Arabidopsis thaliana OEP24A, Outer envelope pore protein 24A, chloroplastic [Q1H5C9]

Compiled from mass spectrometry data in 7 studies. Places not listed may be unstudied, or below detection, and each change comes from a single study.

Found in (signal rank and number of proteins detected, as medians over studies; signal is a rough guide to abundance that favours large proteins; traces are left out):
cultured cells [rank 1700 of 5100 (2 studies)]
seedling [rank 2400 of 4900 (3 studies, 1700 to 4300)]
root [rank 3500 of 7300 (2 studies, 2300 to 4700)]